## NCU06403 (NCA2-domain-containing protein) in Neurospora crassa

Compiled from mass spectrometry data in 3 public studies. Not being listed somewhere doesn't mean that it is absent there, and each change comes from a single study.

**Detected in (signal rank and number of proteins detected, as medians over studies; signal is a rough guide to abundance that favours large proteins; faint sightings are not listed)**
mycelium | rank 1000 of 3600 (1 study)
conidia | rank 1200 of 3600 (1 study)
cultured cells | rank 1400 of 3200 (2 studies, 1000 to 1700)